**V5ICC8 Beta-N-acetylhexosaminidase, Ixodes ricinus**

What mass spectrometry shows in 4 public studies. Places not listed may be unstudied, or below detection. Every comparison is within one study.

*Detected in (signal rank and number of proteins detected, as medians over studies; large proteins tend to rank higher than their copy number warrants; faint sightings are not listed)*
  midgut [rank 71 of 430 (3 studies, 66 to 83)]
  eggs [rank 150 of 210 (1 study)]

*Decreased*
  3 days of feeding vs unfed — midgut of adult female Ixodes ricinus ticks — 6.3-fold (n=3)
  5 days of feeding vs unfed — midgut of adult female Ixodes ricinus ticks — 33-fold (n=3)
  11 days after detachment vs unfed — midgut of adult female Ixodes ricinus ticks — quantified only in Unfed (n=3)